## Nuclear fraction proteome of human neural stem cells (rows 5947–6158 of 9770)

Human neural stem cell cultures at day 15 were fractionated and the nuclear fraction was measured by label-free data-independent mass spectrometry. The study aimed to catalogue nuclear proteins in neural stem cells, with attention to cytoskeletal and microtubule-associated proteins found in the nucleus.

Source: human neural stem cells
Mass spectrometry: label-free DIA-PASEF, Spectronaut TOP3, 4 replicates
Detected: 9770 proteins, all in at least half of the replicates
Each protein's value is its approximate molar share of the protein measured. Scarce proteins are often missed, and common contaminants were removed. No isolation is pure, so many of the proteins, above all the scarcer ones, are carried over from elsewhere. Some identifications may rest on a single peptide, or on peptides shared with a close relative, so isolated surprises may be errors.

5947. CHCHD6 (MICOS complex subunit MIC25)	17 ppm, annotated in: mitochondrion
5948. PFDN1 (Prefoldin subunit 1)	17 ppm
5949. IGSF9 (Protein turtle homolog A)	17 ppm, annotated in: cell membrane and synapse
5950. JMJD6 (Bifunctional arginine demethylase and lysyl-hydroxylase JMJD6)	17 ppm, annotated in: nucleus and nucleoplasm
5951. DMPK (Myotonin-protein kinase)	17 ppm, annotated in: endoplasmic reticulum and nucleus
5952. ARHGAP26 (Rho GTPase-activating protein 26)	17 ppm, annotated in: endosome membrane and cytoplasm
5953. CMTM6 (CKLF-like MARVEL transmembrane domain-containing protein 6)	17 ppm, annotated in: cell membrane and early endosome membrane
5954. SCAMP5 (Secretory carrier-associated membrane protein 5)	17 ppm, found in 3 of 4, annotated in: cell membrane and Golgi
5955. TRABD (TraB domain-containing protein)	17 ppm
5956. TMEM120A (Transmembrane protein 120A)	17 ppm, annotated in: cell membrane and nucleus
5957. TLE2 (Transducin-like enhancer protein 2)	17 ppm, annotated in: nucleus
5958. NAPRT (Nicotinate phosphoribosyltransferase)	16 ppm, annotated in: cytoplasm and cytosol
5959. CDH6 (Cadherin-6)	16 ppm, annotated in: cell membrane
5960. ABHD11 (sn-1-specific diacylglycerol lipase ABHD11)	16 ppm, annotated in: mitochondrion
5961. KIAA1586 (E3 SUMO-protein ligase KIAA1586)	16 ppm
5962. ITGB8 (Integrin beta-8)	16 ppm, annotated in: cell membrane
5963. RPP14 (Ribonuclease P protein subunit p14)	16 ppm, annotated in: nucleus and nucleolus
5964. SEMA7A (Semaphorin-7A)	16 ppm, annotated in: cell membrane
5965. PDE3B (cGMP-inhibited 3',5'-cyclic phosphodiesterase 3B)	16 ppm, annotated in: membrane
5966. PLPP1 (Phospholipid phosphatase 1)	16 ppm, annotated in: cell membrane and apical cell membrane
5967. ATP9A (Probable phospholipid-transporting ATPase IIA)	16 ppm, annotated in: early endosome membrane and recycling endosome membrane
5968. MCCC1 (Methylcrotonoyl-CoA carboxylase subunit alpha, mitochondrial)	16 ppm, annotated in: mitochondrion
5969. PPM1H (Protein phosphatase 1H)	16 ppm, annotated in: nucleus and cytoplasm
5970. MLLT11 (Protein AF1q)	16 ppm, annotated in: nucleus and cytoplasm
5971. MRPL51 (Large ribosomal subunit protein mL51)	16 ppm, annotated in: mitochondrion
5972. TMEM68 (DGAT1/2-independent enzyme synthesizing storage lipids)	16 ppm, annotated in: endoplasmic reticulum
5973. FZD1 (Frizzled-1)	16 ppm, annotated in: cell membrane
5974. RBSN (Rabenosyn-5)	16 ppm, annotated in: cell membrane and early endosome membrane
5975. SNX17 (Sorting nexin-17)	16 ppm, annotated in: cytoplasm and early endosome
5976. FBXO45 (F-box/SPRY domain-containing protein 1)	16 ppm, annotated in: secreted and postsynaptic cell membrane
5977. KDM3A (Lysine-specific demethylase 3A)	16 ppm, annotated in: cytoplasm and nucleus
5978. ACTMAP (Actin maturation protease)	16 ppm, found in 3 of 4, annotated in: cytoplasm
5979. DSC2 (Desmocollin-2)	16 ppm, annotated in: cell membrane and cell junction
5980. SYAP1 (Synapse-associated protein 1)	16 ppm, annotated in: cytoplasm and perinuclear region
5981. FANCE (Fanconi anemia group E protein)	16 ppm, annotated in: nucleus
5982. ELP6 (Elongator complex protein 6)	16 ppm, annotated in: cytoplasm and nucleus
5983. STAT2 (Signal transducer and activator of transcription 2)	16 ppm, annotated in: cytoplasm and nucleus
5984. ZNF746 (Zinc finger protein 746)	16 ppm, annotated in: cytoplasm and nucleus
5985. ZNF784 (Zinc finger protein 784)	16 ppm, annotated in: nucleus
5986. PAAF1 (Proteasomal ATPase-associated factor 1)	16 ppm
5987. SCARF2 (Scavenger receptor class F member 2)	16 ppm, annotated in: membrane
5988. ATF6B (Cyclic AMP-dependent transcription factor ATF-6 beta)	16 ppm, annotated in: endoplasmic reticulum and nucleus
5989. PIGB (GPI alpha-1,2-mannosyltransferase 3)	16 ppm, found in 3 of 4, annotated in: endoplasmic reticulum
5990. RB1CC1 (RB1-inducible coiled-coil protein 1)	16 ppm, annotated in: nucleus and cytoplasm
5991. CHST10 (Carbohydrate sulfotransferase 10)	16 ppm, annotated in: Golgi
5992. ZFYVE9 (Zinc finger FYVE domain-containing protein 9)	16 ppm, annotated in: cytoplasm and early endosome membrane
5993. PEX2 (Peroxisome biogenesis factor 2)	16 ppm, annotated in: peroxisome
5994. SLC23A2 (Solute carrier family 23 member 2)	16 ppm, annotated in: cell membrane
5995. GPM6A (Neuronal membrane glycoprotein M6-a)	16 ppm, annotated in: cell membrane and cell projection
5996. ODF2 (Outer dense fiber protein 2)	16 ppm, annotated in: cytoplasm and cytoskeleton
5997. ZRANB3 (DNA annealing helicase and endonuclease ZRANB3)	16 ppm, annotated in: nucleus and chromosome
5998. CLUAP1 (Clusterin-associated protein 1)	16 ppm, annotated in: cell projection and cilium
5999. IFIT5 (Interferon-induced protein with tetratricopeptide repeats 5)	16 ppm, annotated in: cell projection and ruffle membrane
6000. VSNL1 (Visinin-like protein 1)	16 ppm
6001. FBXL6 (F-box/LRR-repeat protein 6)	16 ppm
6002. COP1 (E3 ubiquitin-protein ligase COP1)	16 ppm, annotated in: nucleus and cytoplasm
6003. TTC21B (Tetratricopeptide repeat protein 21B)	16 ppm, annotated in: cytoplasm and cytoskeleton
6004. PCDHB5 (Protocadherin beta-5)	16 ppm, annotated in: cell membrane
6005. CCDC77 (Coiled-coil domain-containing protein 77)	16 ppm
6006. TRMT2A (tRNA (uracil-5-)-methyltransferase homolog A)	16 ppm, annotated in: cytoplasm and cytosol
6007. JCAD (Junctional cadherin 5-associated protein)	16 ppm, annotated in: cell junction and adherens junction
6008. BICRAL (BRD4-interacting chromatin-remodeling complex-associated protein-like)	16 ppm
6009. BBS1 (BBSome complex member BBS1)	16 ppm, annotated in: cell projection and cilium membrane
6010. ARLN (Sarcoplasmic/endoplasmic reticulum calcium ATPase regulator ARLN)	16 ppm, annotated in: endoplasmic reticulum
6011. ANKZF1 (tRNA endonuclease ANKZF1)	16 ppm, annotated in: cytoplasm
6012. RABGAP1 (Rab GTPase-activating protein 1)	16 ppm, annotated in: cytoplasm and cytosol
6013. SH3TC1 (SH3 domain and tetratricopeptide repeat-containing protein 1)	16 ppm
6014. PTPN9 (Tyrosine-protein phosphatase non-receptor type 9)	16 ppm, annotated in: cytoplasm
6015. PRRC2B (Protein PRRC2B)	16 ppm
6016. MPHOSPH9 (M-phase phosphoprotein 9)	16 ppm, annotated in: cytoplasm and cytoskeleton
6017. CILK1 (Serine/threonine-protein kinase ICK)	16 ppm, annotated in: nucleus and cytoplasm
6018. SLC38A10 (Solute carrier family 38 member 10)	16 ppm, annotated in: membrane
6019. TRMT1 (tRNA (guanine(26)-N(2))-dimethyltransferase)	16 ppm, annotated in: mitochondrion and nucleus
6020. INSR (Insulin receptor)	16 ppm, annotated in: cell membrane and late endosome
6021. CDK4 (Cyclin-dependent kinase 4)	16 ppm, annotated in: cytoplasm and nucleus
6022. SMOC1 (SPARC-related modular calcium-binding protein 1)	16 ppm, annotated in: secreted and extracellular space
6023. TASP1 (Threonine aspartase 1)	16 ppm
6024. SFMBT1 (Scm-like with four MBT domains protein 1)	16 ppm, annotated in: nucleus
6025. GINS4 (DNA replication complex GINS protein SLD5)	16 ppm, annotated in: nucleus and chromosome
6026. SUOX (Sulfite oxidase, mitochondrial)	16 ppm, annotated in: mitochondrion
6027. DLL1 (Delta-like protein 1)	16 ppm, annotated in: apical cell membrane and cell junction
6028. TACC1 (Transforming acidic coiled-coil-containing protein 1)	16 ppm, annotated in: cytoplasm and nucleus
6029. SNRNP48 (U11/U12 small nuclear ribonucleoprotein 48 kDa protein)	16 ppm, annotated in: nucleus
6030. RIOX2 (Ribosomal oxygenase 2)	16 ppm, annotated in: nucleus and nucleolus
6031. CCDC28A (Coiled-coil domain-containing protein 28A)	16 ppm
6032. BCAT2 (Branched-chain-amino-acid aminotransferase, mitochondrial)	16 ppm, annotated in: mitochondrion
6033. PDLIM3 (PDZ and LIM domain protein 3)	16 ppm, annotated in: cytoplasm and myofibril
6034. MTMR4 (Phosphatidylinositol-3,5-bisphosphate 3-phosphatase MTMR4)	16 ppm, annotated in: early endosome membrane and recycling endosome membrane
6035. NME3 (Nucleoside diphosphate kinase 3)	16 ppm, annotated in: mitochondrion and cytoplasm
6036. CELF5 (CUGBP Elav-like family member 5)	16 ppm, annotated in: nucleus and cytoplasm
6037. ADCY3 (Adenylate cyclase type 3)	16 ppm, annotated in: cell membrane and cytoplasm
6038. PEX13 (Peroxisomal membrane protein PEX13)	16 ppm, annotated in: peroxisome
6039. NPAT (Protein NPAT)	16 ppm, annotated in: nucleus and cajal body
6040. SCOC (Short coiled-coil protein)	16 ppm, annotated in: Golgi and cytoplasm
6041. CREB5 (Cyclic AMP-responsive element-binding protein 5)	16 ppm, found in 3 of 4, annotated in: nucleus
6042. WIPF2 (WAS/WASL-interacting protein family member 2)	16 ppm, annotated in: cytoplasm and cytoskeleton
6043. PDRG1 (p53 and DNA damage-regulated protein 1)	16 ppm, annotated in: cytoplasm
6044. DUSP14 (Dual specificity protein phosphatase 14)	16 ppm
6045. HSF2 (Heat shock factor protein 2)	16 ppm, annotated in: cytoplasm and nucleus
6046. CCDC180 (Coiled-coil domain-containing protein 180)	16 ppm
6047. GSTZ1 (Maleylacetoacetate isomerase)	16 ppm, annotated in: cytoplasm
6048. SMIM8 (Small integral membrane protein 8)	16 ppm, annotated in: membrane
6049. GATD1 (Glutamine amidotransferase-like class 1 domain-containing protein 1)	16 ppm, annotated in: secreted and early endosome
6050. DNM1 (Dynamin-1)	16 ppm, annotated in: cell membrane and membrane
6051. RAB29 (Ras-related protein Rab-7L1)	16 ppm, annotated in: cell membrane and cytoplasm
6052. MRPS16 (Small ribosomal subunit protein bS16m)	16 ppm, annotated in: mitochondrion
6053. GOLGA3 (Golgin subfamily A member 3)	16 ppm, annotated in: cytoplasm and Golgi
6054. TIMM23 (Mitochondrial import inner membrane translocase subunit Tim23)	16 ppm, annotated in: mitochondrion
6055. ZNF436 (Zinc finger protein 436)	16 ppm, annotated in: nucleus
6056. CNTLN (Centlein)	16 ppm, annotated in: cytoplasm and cytoskeleton
6057. TEAD4 (Transcriptional enhancer factor TEF-3)	16 ppm, annotated in: nucleus
6058. MRPL57 (Large ribosomal subunit protein mL63)	16 ppm, annotated in: mitochondrion
6059. TNFAIP8L1 (Tumor necrosis factor alpha-induced protein 8-like protein 1)	16 ppm, annotated in: cytoplasm
6060. HJURP (Holliday junction recognition protein)	16 ppm, annotated in: nucleus and nucleolus
6061. MED6 (Mediator of RNA polymerase II transcription subunit 6)	16 ppm, annotated in: nucleus
6062. HACD1 (Very-long-chain (3R)-3-hydroxyacyl-CoA dehydratase 1)	16 ppm, annotated in: endoplasmic reticulum
6063. RPUSD2 (Pseudouridylate synthase RPUSD2)	16 ppm
6064. SH3GLB2 (Endophilin-B2)	16 ppm, annotated in: cytoplasm
6065. IFT80 (Intraflagellar transport protein 80 homolog)	16 ppm, annotated in: cytoplasm and cytoskeleton
6066. GIGYF1 (GRB10-interacting GYF protein 1)	16 ppm
6067. RNF121 (E3 ubiquitin ligase RNF121)	16 ppm, annotated in: endoplasmic reticulum
6068. TBC1D5 (TBC1 domain family member 5)	16 ppm, annotated in: endosome membrane and cytoplasmic vesicle
6069. MED7 (Mediator of RNA polymerase II transcription subunit 7)	16 ppm, annotated in: nucleus
6070. RPUSD3 (Mitochondrial mRNA pseudouridine synthase RPUSD3)	16 ppm, annotated in: mitochondrion
6071. ZC3H6 (Zinc finger CCCH domain-containing protein 6)	16 ppm
6072. TMEM167B (Protein kish-B)	16 ppm, annotated in: Golgi
6073. TRAM1 (Translocating chain-associated membrane protein 1)	16 ppm, annotated in: endoplasmic reticulum
6074. CTSF (Cathepsin F)	16 ppm, found in 3 of 4, annotated in: lysosome
6075. ACOT8 (Acyl-coenzyme A thioesterase 8)	16 ppm, annotated in: peroxisome
6076. KNL1 (Outer kinetochore KNL1 complex subunit KNL1)	16 ppm, annotated in: nucleus and chromosome
6077. KCTD12 (BTB/POZ domain-containing protein KCTD12)	16 ppm, annotated in: presynaptic cell membrane and postsynaptic cell membrane
6078. UBE2J1 (Ubiquitin-conjugating enzyme E2 J1)	16 ppm, annotated in: endoplasmic reticulum
6079. KNTC1 (Kinetochore-associated protein 1)	16 ppm, annotated in: cytoplasm and nucleus
6080. CDC42SE2 (CDC42 small effector protein 2)	16 ppm, annotated in: cytoplasm and cytoskeleton
6081. MTHFS (5-formyltetrahydrofolate cyclo-ligase)	16 ppm, annotated in: cytoplasm
6082. KDM4D (Lysine-specific demethylase 4D)	16 ppm, annotated in: nucleus
6083. PAFAH1B2 (Platelet-activating factor acetylhydrolase IB subunit alpha2)	16 ppm, annotated in: cytoplasm
6084. FHL3 (Four and a half LIM domains protein 3)	16 ppm, annotated in: nucleus and cytoplasm
6085. MCUB (Calcium uniporter regulatory subunit MCUb, mitochondrial)	16 ppm, annotated in: mitochondrion
6086. ENTPD4 (Ectonucleoside triphosphate diphosphohydrolase 4)	16 ppm, annotated in: cytoplasmic vesicle and autophagosome membrane
6087. TBRG1 (Transforming growth factor beta regulator 1)	16 ppm, annotated in: nucleus
6088. C1orf226 (Uncharacterized protein C1orf226)	16 ppm
6089. ATXN7L3 (Ataxin-7-like protein 3)	16 ppm, annotated in: nucleus
6090. LTBP4 (Latent-transforming growth factor beta-binding protein 4)	16 ppm, annotated in: secreted and extracellular space
6091. FEM1B (Protein fem-1 homolog B)	16 ppm, annotated in: cytoplasm and nucleus
6092. MCL1 (Induced myeloid leukemia cell differentiation protein Mcl-1)	16 ppm, annotated in: membrane and cytoplasm
6093. SULF2 (Extracellular sulfatase Sulf-2)	16 ppm, annotated in: endoplasmic reticulum and Golgi
6094. GPAM (Glycerol-3-phosphate acyltransferase 1, mitochondrial)	16 ppm, annotated in: mitochondrion
6095. PURA (Transcriptional activator protein Pur-alpha)	16 ppm, annotated in: nucleus
6096. FAS (Tumor necrosis factor receptor superfamily member 6)	16 ppm, annotated in: cell membrane and membrane raft
6097. PTN (Pleiotrophin)	16 ppm, annotated in: secreted
6098. BRAT1 (Integrator complex assembly factor BRAT1)	16 ppm, annotated in: nucleus and cytoplasm
6099. DCP1B (mRNA-decapping enzyme 1B)	16 ppm, annotated in: cytoplasm and nucleus
6100. MRPS12 (Small ribosomal subunit protein uS12m)	16 ppm, annotated in: mitochondrion
6101. MMADHC (Cobalamin trafficking protein CblD)	16 ppm, annotated in: cytoplasm and mitochondrion
6102. PRPF39 (Pre-mRNA-processing factor 39)	16 ppm, annotated in: nucleus
6103. SNRNP35 (U11/U12 small nuclear ribonucleoprotein 35 kDa protein)	16 ppm, annotated in: nucleus
6104. ACYP1 (Acylphosphatase-1)	16 ppm
6105. SDF4 (45 kDa calcium-binding protein)	16 ppm, annotated in: Golgi and cytoplasm
6106. OGG1 (N-glycosylase/DNA lyase)	16 ppm, annotated in: nucleus and nucleoplasm
6107. WDR45B (WD repeat domain phosphoinositide-interacting protein 3)	16 ppm, annotated in: preautophagosomal structure and lysosome
6108. CENPL (Centromere protein L)	16 ppm, annotated in: nucleus and chromosome
6109. HINT3 (Adenosine 5'-monophosphoramidase HINT3)	16 ppm, annotated in: cytoplasm and nucleus
6110. C1orf198 (Uncharacterized protein C1orf198)	16 ppm, annotated in: cytoplasm
6111. SMIM12 (Small integral membrane protein 12)	16 ppm, annotated in: membrane
6112. CCS (Copper chaperone for superoxide dismutase)	16 ppm, annotated in: cytoplasm
6113. CTDSPL (CTD small phosphatase-like protein)	16 ppm, annotated in: nucleus
6114. PEA15 (Astrocytic phosphoprotein PEA-15)	16 ppm, annotated in: cytoplasm
6115. TSNAX (Translin-associated protein X)	16 ppm, annotated in: cytoplasm and perinuclear region
6116. GCSH (Glycine cleavage system H protein, mitochondrial)	16 ppm, annotated in: mitochondrion
6117. ZCCHC4 (rRNA N(6)-adenosine-methyltransferase ZCCHC4)	16 ppm, annotated in: nucleus and nucleolus
6118. NCOA3 (Nuclear receptor coactivator 3)	16 ppm, annotated in: cytoplasm and nucleus
6119. SPAG5 (Sperm-associated antigen 5)	16 ppm, annotated in: cytoplasm and cytoskeleton
6120. IRF2BP2 (Interferon regulatory factor 2-binding protein 2)	16 ppm, annotated in: cytoplasm and nucleus
6121. KLHL22 (Kelch-like protein 22)	15 ppm, annotated in: cytoplasm and cytosol
6122. ACSS3 (Acyl-CoA synthetase short-chain family member 3, mitochondrial)	15 ppm, annotated in: mitochondrion
6123. ATXN7 (Ataxin-7)	15 ppm, annotated in: nucleus and nucleolus
6124. ARMC6 (Armadillo repeat-containing protein 6)	15 ppm
6125. ATL1 (Atlastin-1)	15 ppm, annotated in: endoplasmic reticulum and Golgi
6126. HARS2 (Histidine--tRNA ligase, mitochondrial)	15 ppm, annotated in: mitochondrion
6127. RPP25 (Ribonuclease P protein subunit p25)	15 ppm, annotated in: nucleus and nucleolus
6128. VANGL1 (Vang-like protein 1)	15 ppm, annotated in: cell membrane
6129. ELP2 (Elongator complex protein 2)	15 ppm, annotated in: cytoplasm and nucleus
6130. VAV2 (Guanine nucleotide exchange factor VAV2)	15 ppm
6131. MAN1A2 (Mannosyl-oligosaccharide 1,2-alpha-mannosidase IB)	15 ppm, annotated in: Golgi
6132. MT-CO3 (Cytochrome c oxidase subunit 3)	15 ppm, annotated in: mitochondrion
6133. EIF4ENIF1 (Eukaryotic translation initiation factor 4E transporter)	15 ppm, annotated in: cytoplasm and p-body
6134. KIF5A (Kinesin heavy chain isoform 5A)	15 ppm, annotated in: cytoplasm and perinuclear region
6135. SECISBP2 (Selenocysteine insertion sequence-binding protein 2)	15 ppm, annotated in: nucleus and mitochondrion
6136. RAB11A (Ras-related protein Rab-11A)	15 ppm, annotated in: cell membrane and endosome membrane
6137. NEK4 (Serine/threonine-protein kinase Nek4)	15 ppm, annotated in: cell projection and cilium
6138. INAVA (Innate immunity activator protein)	15 ppm, annotated in: nucleus and cytoplasm
6139. NOS2 (Nitric oxide synthase, inducible)	15 ppm, annotated in: cytoplasm and cytosol
6140. UBE2J2 (Ubiquitin-conjugating enzyme E2 J2)	15 ppm, annotated in: endoplasmic reticulum
6141. ZBTB18 (Zinc finger and BTB domain-containing protein 18)	15 ppm, annotated in: nucleus
6142. CNRIP1 (CB1 cannabinoid receptor-interacting protein 1)	15 ppm
6143. TCEAL7 (Transcription elongation factor A protein-like 7)	15 ppm, found in 3 of 4, annotated in: nucleus
6144. KLHDC8B (Kelch domain-containing protein 8B)	15 ppm, annotated in: cytoplasm and midbody
6145. SYP (Synaptophysin)	15 ppm, annotated in: cytoplasmic vesicle and secretory vesicle
6146. SLC12A9 (Solute carrier family 12 member 9)	15 ppm, annotated in: cell membrane and lysosome
6147. FANCB (Fanconi anemia group B protein)	15 ppm, annotated in: nucleus
6148. SUMO3 (Small ubiquitin-related modifier 3)	15 ppm, annotated in: cytoplasm and nucleus
6149. ARSA (Arylsulfatase A)	15 ppm, annotated in: endoplasmic reticulum and lysosome
6150. HOOK2 (Protein Hook homolog 2)	15 ppm, annotated in: cytoplasm and cytoskeleton
6151. ABR (Active breakpoint cluster region-related protein)	15 ppm, annotated in: cell projection and dendritic spine
6152. CEBPG (CCAAT/enhancer-binding protein gamma)	15 ppm, annotated in: nucleus
6153. MAP7 (Ensconsin)	15 ppm, annotated in: cytoplasm and perinuclear region
6154. MYPOP (Myb-related transcription factor, partner of profilin)	15 ppm, annotated in: nucleus
6155. RFTN2 (Raftlin-2)	15 ppm, annotated in: cell membrane
6156. ISG20L2 (Interferon-stimulated 20 kDa exonuclease-like 2)	15 ppm, annotated in: nucleus and nucleolus
6157. PER3 (Period circadian protein homolog 3)	15 ppm, annotated in: cytoplasm and nucleus
6158. MRPL32 (Large ribosomal subunit protein bL32m)	15 ppm, annotated in: mitochondrion